# CAR1 (Arginase), Candida albicans [A0A1D8PP00]

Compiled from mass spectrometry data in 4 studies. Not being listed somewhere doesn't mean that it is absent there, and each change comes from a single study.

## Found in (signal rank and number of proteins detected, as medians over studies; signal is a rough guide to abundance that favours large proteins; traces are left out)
cultured cells	rank 360 of 3600 (3 studies, 280 to 600)
bone marrow-derived macrophages (Mus musculus with Candida albicans)	rank 2100 of 9300 (1 study)

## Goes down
Lee medium vs YNB minimal medium, in Candida albicans SC5314 cells: 7.5× (n=4)